Title: POLR3F (DNA-directed RNA polymerase III subunit RPC6), Sus scrofa [A0A8D0ML72]

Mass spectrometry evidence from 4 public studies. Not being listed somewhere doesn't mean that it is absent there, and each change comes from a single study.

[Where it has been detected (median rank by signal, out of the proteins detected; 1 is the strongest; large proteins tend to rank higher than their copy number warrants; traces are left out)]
- pancreatic ductal organoids [rank 4600 of 8300 (1 study)]
- pancreas [rank 4100 of 6500 (2 studies)]
- pituitary gland [rank 4400 of 6400 (1 study)]